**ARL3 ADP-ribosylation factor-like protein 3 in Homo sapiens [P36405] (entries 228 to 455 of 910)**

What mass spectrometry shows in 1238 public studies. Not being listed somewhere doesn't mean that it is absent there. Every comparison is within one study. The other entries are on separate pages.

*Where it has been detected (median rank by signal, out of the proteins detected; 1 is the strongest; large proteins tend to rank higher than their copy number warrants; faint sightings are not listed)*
- left ventricle myocardium: rank 890 of 2700 (1 study)
- SK-OV-3 cells: rank 1000 of 3400 (6 studies, 590 to 1500)
- LUHMES cells: rank 1200 of 4700 (2 studies, 1100 to 1300)
- uterine fluid: rank 850 of 2400 (1 study)
- colon cancer cells: rank 1400 of 6100 (1 study)
- high-grade glioma: rank 1000 of 3500 (2 studies, 860 to 1200)
- myoblasts: rank 900 of 2700 (2 studies, 740 to 1100)
- induced pluripotent stem cells: rank 1500 of 7000 (20 studies, middle half 1000 to 1900)
- HMy2.C1R cells: rank 1500 of 7700 (1 study)
- organotypic epidermis: rank 1400 of 6700 (1 study)
- HD-MB03 cells: rank 1200 of 4300 (2 studies, 1100 to 1200)
- epidermis of skin equivalent: rank 1100 of 3700 (1 study)
- femoral artery: rank 1100 of 3600 (1 study)
- microglia: rank 1500 of 7200 (1 study)
- MD55A3 cells: rank 1600 of 7700 (1 study)
- paraganglioma: rank 1000 of 3500 (1 study)
- urinary bladder: rank 990 of 3100 (2 studies, 810 to 1200)
- amygdala: rank 740 of 1700 (1 study)
- THP-1 macrophages (Homo sapiens with Vaccinia virus): rank 1500 of 7200 (1 study)
- synovial membrane: rank 1500 of 7000 (1 study)
- HGEK-16 gingival keratinocytes (Homo sapiens with Aggregatibacter aphrophilus): rank 1000 of 3300 (1 study)
- MM.1S cells: rank 1300 of 5400 (7 studies, 900 to 2600)
- HMEC-1 cells: rank 1000 of 3300 (1 study)
- A549 cells (Homo sapiens with Influenza B virus): rank 1300 of 5300 (1 study)
- ovarian tumor: rank 1500 of 7300 (3 studies, 1200 to 2200)
- mesangial cells: rank 1500 of 6800 (1 study)
- myoblasts (Homo sapiens with Zika virus): rank 1000 of 3300 (1 study)
- aortic endothelial cells: rank 1400 of 6100 (2 studies, 1000 to 1800)
- trophectoderm stem cells: rank 990 of 3000 (1 study)
- A549 cells (Homo sapiens with Influenza A virus): rank 1500 of 7100 (4 studies, 1100 to 4500)
- QBI-293 cells: rank 1500 of 7000 (1 study)
- U-87 MG cells: rank 1300 of 5200 (4 studies, 1100 to 1400)
- cerebellar cortex: rank 700 of 1500 (1 study)
- EGI-1 cells: rank 1400 of 5800 (1 study)
- left ventricle: rank 1300 of 5000 (5 studies, 940 to 1600)
- CHLA-266 cells: rank 950 of 2700 (1 study)
- bone marrow stromal cells: rank 970 of 2800 (2 studies, 830 to 1100)
- SNU-387 cells: rank 1500 of 6300 (2 studies, 690 to 2200)
- JHOC-5 cells: rank 1500 of 6900 (2 studies, 1300 to 1700)
- HEK293 cells: rank 1400 of 5500 (52 studies, middle half 990 to 1800)
- left atrium: rank 1300 of 5300 (1 study)
- cartilage chondrocytes: rank 1000 of 3100 (1 study)
- HK-2 cells: rank 1300 of 4600 (2 studies, 510 to 2000)
- liver metastasis: rank 1500 of 7000 (1 study)
- SUM159PT cells: rank 1400 of 5600 (5 studies, 1000 to 3800)
- A375 cells: rank 1400 of 5900 (14 studies, middle half 910 to 1700)
- PNT1A cells: rank 1400 of 5300 (1 study)
- ovary: rank 1100 of 3600 (2 studies, 950 to 1300)
- right atrium: rank 1400 of 5200 (2 studies, 1300 to 1400)
- neural stem cell spheroids: rank 960 of 2600 (1 study)
- ACHN cells: rank 1100 of 3400 (1 study)
- pancreatic islets: rank 1300 of 4700 (3 studies, 840 to 1700)
- BeWo b30 cells: rank 1200 of 4000 (1 study)
- Jurkat cells: rank 1400 of 5900 (18 studies, middle half 1200 to 1800)
- OECM-1 cells: rank 1500 of 6700 (1 study)
- A1847 cells: rank 1300 of 4400 (1 study)
- astrocytes: rank 1200 of 4000 (3 studies, 1000 to 3100)
- Huh7 xenograft tumor (Homo sapiens with Mus musculus): rank 1300 of 4400 (1 study)
- HK-2 cells (Homo sapiens with Severe acute respiratory syndrome coronavirus 2): rank 1200 of 4300 (1 study)
- BLM cells: rank 1700 of 7700 (1 study)
- HGEK-16 gingival keratinocytes (Homo sapiens with Aggregatibacter actinomycetemcomitans): rank 1100 of 3300 (1 study)
- H1792 cells: rank 1000 of 2900 (1 study)
- VCaP cells: rank 1500 of 6300 (2 studies, 1100 to 1900)
- umbilical vein endothelial cells: rank 1400 of 5600 (4 studies, 920 to 1500)
- neuroblastoma cells: rank 930 of 2300 (2 studies, 470 to 1400)
- Caki-1 cells: rank 1000 of 2800 (2 studies, 830 to 1200)
- T-ALL cells: rank 1700 of 7500 (1 study)
- Flp-In T-REx 293 cells: rank 1800 of 8300 (1 study)
- iPS cells: rank 1100 of 3400 (5 studies, 1000 to 1300)
- hippocampus: rank 1300 of 4100 (3 studies, 760 to 1700)
- MFM223 and MDA-MB-231 cells: rank 1600 of 6900 (1 study)
- cerebellar white matter: rank 590 of 890 (1 study)
- Ishikawa cells: rank 1400 of 5400 (2 studies, 960 to 1900)
- tear fluid and conjunctival cells: rank 650 of 1100 (1 study)
- HGEK-16 gingival keratinocytes (Homo sapiens with Aggregatibacter aphrophilus with Aggregatibacter actinomycetemcomitans): rank 1100 of 3300 (1 study)
- MKL-1 cells (Homo sapiens with Merkel cell polyomavirus): rank 1200 of 3900 (1 study)
- subcutaneous adipose tissue: rank 1400 of 4800 (2 studies, 800 to 2000)
- A549-ACE2 cells (Homo sapiens with Severe acute respiratory syndrome-related coronavirus): rank 1500 of 5700 (1 study)
- olfactory bulb: rank 1100 of 3000 (2 studies, 670 to 1500)
- U2OS cells: rank 1400 of 5000 (19 studies, middle half 1100 to 1900)
- OMM2.5 cells: rank 1200 of 3400 (1 study)
- soleus muscle: rank 1200 of 3600 (1 study)
- MDA-MB-468 cells: rank 1500 of 5600 (5 studies, 1200 to 2100)
- cancer cell lines: rank 1700 of 6900 (2 studies, 1400 to 1900)
- kidney tubulointerstitium: rank 1700 of 6800 (1 study)
- heart: rank 1200 of 3500 (4 studies, 760 to 1800)
- VL-17A cells: rank 1600 of 6100 (1 study)
- A549-ACE2 cells (Homo sapiens with Severe acute respiratory syndrome coronavirus 2): rank 1500 of 5700 (3 studies, 1400 to 2200)
- upper respiratory tract swabs (Homo sapiens with Severe acute respiratory syndrome coronavirus 2): rank 710 of 1200 (1 study)
- SK-MEL-2 cells: rank 1700 of 6600 (1 study)
- infrarenal aorta: rank 990 of 2300 (1 study)
- SK-MEL-147 cells: rank 1800 of 8000 (1 study)
- dermal lymphatic endothelial cells: rank 1400 of 4600 (1 study)
- A549-ACE2 cells: rank 1600 of 5700 (3 studies, 1500 to 2300)
- granulosa cells: rank 1300 of 4000 (4 studies, 660 to 1600)
- MDA-MB-231 cells: rank 1400 of 4700 (35 studies, middle half 1200 to 1800)
- testis: rank 1300 of 3900 (2 studies, 910 to 1700)
- RERF-LC-KJ cells: rank 1200 of 3300 (1 study)
- Ewing sarcoma cells: rank 1800 of 7300 (1 study)
- MOLM-13 cells: rank 1700 of 6600 (2 studies, 1100 to 2300)
- iPSC-derived microglia: rank 1700 of 6500 (3 studies, 1500 to 2300)
- meningioma: rank 970 of 2100 (1 study)
- dermal microvascular endothelial cells: rank 1700 of 6700 (2 studies, 710 to 2700)
- HCT-15 cells: rank 1600 of 5900 (2 studies, 1500 to 1700)
- Ramos cells: rank 1400 of 4500 (5 studies, 750 to 3000)
- ChiPS4 cells: rank 1300 of 3900 (1 study)
- iris: rank 1100 of 2800 (1 study)
- HGEK-16 gingival keratinocytes: rank 1200 of 3100 (1 study)
- SW480 cells: rank 1700 of 6700 (8 studies, middle half 960 to 2200)
- HEK293A cells: rank 1400 of 4400 (1 study)
- OKF6/TERT1 cells: rank 1400 of 4100 (1 study)
- HAP1 cells: rank 1800 of 7100 (10 studies, middle half 1300 to 2400)
- Huh7 cells: rank 1800 of 7300 (10 studies, middle half 1500 to 3000)
- intestinal epithelial cell monolayers: rank 1600 of 5500 (1 study)
- rectal cancer: rank 1400 of 4000 (1 study)
- foreskin fibroblasts: rank 1200 of 3000 (3 studies, 1100 to 1800)
- HFFF-TERT fibroblasts (Homo sapiens with Human betaherpesvirus 5): rank 1800 of 7000 (2 studies)
- Hs68 cells: rank 740 of 1200 (1 study)
- PC-3 cells: rank 1700 of 5800 (10 studies, middle half 1300 to 2400)
- SK-MEL-239 cells: rank 1500 of 4700 (1 study)
- NCI-H1975 cells: rank 1600 of 5500 (2 studies, 1400 to 1900)
- SK-N-SH cells (Homo sapiens with Japanese encephalitis virus): rank 1200 of 3200 (1 study)
- K029A cells: rank 1700 of 6300 (1 study)
- AC16 cells (Homo sapiens with Severe acute respiratory syndrome coronavirus 2): rank 1400 of 4400 (1 study)
- lung: rank 1600 of 5300 (6 studies, 1500 to 2600)
- WI-38 cells: rank 1100 of 2500 (1 study)
- MCF7-TR cells: rank 790 of 1300 (1 study)
- SeAx cells: rank 1300 of 3500 (1 study)
- SK-N-SH cells (Homo sapiens with West Nile virus): rank 1200 of 3200 (1 study)
- HFFF-TERT fibroblasts: rank 1800 of 6900 (2 studies, 730 to 2900)
- bone marrow mesenchymal stromal cells: rank 1500 of 4800 (2 studies, 1000 to 2100)
- glioblastoma cells: rank 1300 of 3600 (7 studies, 630 to 2000)
- placenta barrier model: rank 1900 of 7000 (1 study)
- HBEC3-KT cells: rank 1500 of 4600 (1 study)
- pancreatic tumor: rank 1600 of 5100 (4 studies, 1200 to 2900)
- MEG-01 cells: rank 1900 of 7300 (2 studies, 1800 to 2000)
- DKFZ-BT66 cells: rank 1700 of 5700 (1 study)
- HFFF-TERT fibroblasts (Homo sapiens with Vaccinia virus): rank 1900 of 6900 (2 studies, 780 to 3000)
- HFE cells: rank 920 of 1700 (1 study)
- PeTa cells: rank 1400 of 3700 (1 study)
- H9 embryonic stem cells: rank 1500 of 4600 (1 study)
- MIA PaCa-2 cells: rank 1700 of 5600 (10 studies, middle half 1000 to 2200)
- thoracic aorta: rank 1900 of 6800 (1 study)
- pericytes: rank 1800 of 6500 (1 study)
- HCT116 cells: rank 1600 of 5100 (34 studies, middle half 1300 to 1800)
- LNCaP AI cells: rank 1900 of 6700 (1 study)
- endometrial stromal cells: rank 810 of 1300 (1 study)
- A673 cells: rank 1800 of 5900 (2 studies, 1400 to 2100)
- cultured breast cell line: rank 1900 of 6900 (1 study)
- amnion: rank 1000 of 2100 (1 study)
- H4 cells: rank 1600 of 5100 (1 study)
- podocytes: rank 1200 of 2700 (2 studies, 850 to 1500)
- NT2-D1 cells: rank 1600 of 4800 (1 study)
- midbrain organoids: rank 1500 of 4400 (2 studies, 700 to 2300)
- WPMY-1 cells: rank 1300 of 3100 (1 study)
- LM3 cells: rank 1700 of 5300 (1 study)
- mitral valve: rank 1300 of 3000 (1 study)
- DU145 cells: rank 1800 of 6200 (2 studies, 1300 to 2400)
- temporal artery: rank 1500 of 4200 (1 study)
- BJ-5ta cells: rank 1900 of 6400 (1 study)
- WaGa cells (Homo sapiens with Merkel cell polyomavirus): rank 1500 of 4200 (1 study)
- SK-N-SH cells: rank 1300 of 3300 (1 study)
- RT-112 cells: rank 1200 of 2600 (2 studies, 790 to 1600)
- brain microvascular endothelial cells: rank 1600 of 4900 (5 studies, 1200 to 2100)
- epiretinal membrane: rank 790 of 1200 (1 study)
- LNCaP-abl cells: rank 1000 of 1900 (1 study)
- BE(2)-C cells: rank 1700 of 5400 (2 studies, 1400 to 2100)
- MelJuSo cells: rank 1700 of 5000 (2 studies, 1500 to 1800)
- prefrontal cortex: rank 1700 of 5100 (2 studies, 690 to 2700)
- lung tumor: rank 1800 of 5700 (4 studies, 1400 to 2700)
- H4 neuroglioma cells: rank 1400 of 3500 (1 study)
- hCMEC/D3 cells: rank 1800 of 5500 (2 studies, 1400 to 2100)
- endometrium: rank 1500 of 4000 (1 study)
- thyroid gland: rank 1500 of 4100 (2 studies, 1500 to 1600)
- HUVEC-CS cells: rank 1800 of 5900 (1 study)
- UM-UC-3 cells: rank 1500 of 4100 (2 studies, 1200 to 1800)
- SQ20B cells: rank 1300 of 3200 (1 study)
- ABC-1 cells: rank 1400 of 3300 (1 study)
- embryonic stem cells: rank 2000 of 7100 (6 studies, 1000 to 3400)
- Tig120 fibroblasts: rank 1400 of 3500 (1 study)
- bladder cancer cell lines: rank 1700 of 4900 (1 study)
- NCI-H1650 cells: rank 1400 of 3300 (1 study)
- diffuse intrinsic pontine glioma cells: rank 1200 of 2600 (1 study)
- triple-negative breast cancer cells: rank 1100 of 2300 (1 study)
- SK-N-SH cells (Homo sapiens with Severe acute respiratory syndrome coronavirus 2): rank 1600 of 4600 (1 study)
- HFF-1 cells (Homo sapiens with Monkeypox virus): rank 1300 of 3000 (1 study)
- ARPE-19 cells: rank 2000 of 6600 (2 studies, 840 to 3100)
- seminal vesicle: rank 1000 of 1800 (1 study)
- colorectal tumor: rank 1700 of 5100 (4 studies, 1200 to 1900)
- cultured adipocytes: rank 1900 of 6000 (1 study)
- Purkinje cells: rank 1400 of 3400 (1 study)
- pancreatic tumor stroma: rank 1100 of 1900 (1 study)
- SNU-C5 cells (Homo sapiens with Escherichia coli): rank 2300 of 9100 (1 study)
- kidney: rank 1500 of 3600 (6 studies, 970 to 3000)
- RCC4 cells: rank 1900 of 6300 (1 study)
- 2102Ep cells: rank 1400 of 3200 (1 study)
- HPNE cells: rank 1700 of 4900 (1 study)
- ocular surface: rank 980 of 1600 (1 study)
- pancreatic stellate cells: rank 1300 of 2800 (2 studies, 860 to 1700)
- internal thoracic artery endothelial cells: rank 1400 of 3000 (1 study)
- platelets: rank 1500 of 3500 (4 studies, 1200 to 1900)
- bone marrow mesenchymal stem cells: rank 1600 of 4000 (3 studies, 380 to 2400)
- skin tumor: rank 2000 of 6500 (1 study)
- activated CD4+ T cells: rank 1500 of 3400 (1 study)
- SK-HEP-1 cells: rank 1500 of 3600 (1 study)
- limbal epithelial stem cells: rank 1600 of 4100 (1 study)
- interventricular septum: rank 1800 of 5400 (1 study)
- SKOV3-IP1 cells: rank 2000 of 6300 (1 study)
- SK-MEL-28 cells: rank 2100 of 7000 (2 studies, 1600 to 2600)
- AGS cells: rank 1800 of 5300 (3 studies, 1700 to 2200)
- HEK293T cells (Homo sapiens with Severe acute respiratory syndrome coronavirus 2): rank 1800 of 5200 (1 study)
- GAMG cells: rank 2100 of 7000 (2 studies, 1300 to 2800)
- NCM460 cells: rank 920 of 1300 (1 study)
- skin: rank 1500 of 3400 (9 studies, middle half 1100 to 2100)
- SUIT-2.028 cells: rank 1100 of 1700 (1 study)
- jejunal enteroids: rank 2100 of 6700 (1 study)
- glioblastoma stem cells: rank 1500 of 3400 (1 study)
- U1 cells (Homo sapiens with Human immunodeficiency virus 1): rank 2000 of 6400 (1 study)
- nasal secretions: rank 950 of 1400 (1 study)
- HEL cells: rank 1900 of 5500 (1 study)
- breast tumor: rank 1700 of 4400 (6 studies, 840 to 2500)
- neutrophils: rank 1800 of 5000 (1 study)
- MCF7 and T47D cells: rank 2200 of 7400 (1 study)
- kidney cortex: rank 1800 of 4600 (2 studies, 1200 to 2300)
- MNT-1 cells: rank 2000 of 5800 (2 studies, 1500 to 2400)
- tumor: rank 2000 of 6200 (1 study)
- prostate: rank 1300 of 2500 (3 studies, 1200 to 2100)
- retinal pigment epithelium: rank 2200 of 7100 (1 study)